== Apod, Apolipoprotein D, Rattus norvegicus ==

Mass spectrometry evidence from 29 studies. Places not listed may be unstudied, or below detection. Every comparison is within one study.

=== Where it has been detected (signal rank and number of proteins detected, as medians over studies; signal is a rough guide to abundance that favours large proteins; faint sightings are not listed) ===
* cerebrospinal fluid: #65 of 480 (1 study)
* trigeminal ganglion: #240 of 4800 (1 study)
* cochlea: #180 of 2000 (1 study)
* spinal cord: #750 of 5500 (4 studies, 72 to 1600)
* plantaris muscle: #430 of 1100 (1 study)
* bone marrow mesenchymal stromal cells: #1600 of 7300 (1 study)
* brain: #1100 of 2800 (4 studies, 550 to 1400)
* spinal dorsal horn: #910 of 1700 (1 study)
* cerebral cortex: #1400 of 3900 (1 study)
* cardiomyocytes: #1900 of 4000 (1 study)
* hippocampus: #2400 of 4600 (8 studies, middle half 2000 to 2800)
* frontal cortex: #2800 of 5800 (2 studies, 2100 to 3500)
* INS-1 cells: #2600 of 4600 (1 study)
* neocortex: #2300 of 3300 (1 study)
* neurointermediate lobe of pituitary: #4100 of 7000 (1 study)
* heart primordium: #5000 of 7200 (1 study)

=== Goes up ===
* right cerebral cortex of adult rats; MCAO with 7 days reperfusion vs sham: 2.5x (n=4)
* right cerebral cortex of adult rats; MCAO with 14 days reperfusion vs sham: 3.7x (n=4)
* hippocampus of young (1.5-month-old) male rats; NHE6 knockout vs wild type: 4.1x (n=7)
* hippocampus of 8.5-month-old male rats; NHE6 knockout vs wild type: 2.5x (n=7)
* spinal cord of adult Sprague-Dawley rats; cryoapplication spinal cord injury site vs intact (15 h): 1.5x (n=2)

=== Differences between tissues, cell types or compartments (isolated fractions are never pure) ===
* Rattus norvegicus; liver vs brain: quantified only in brain (n=8, technical repeats)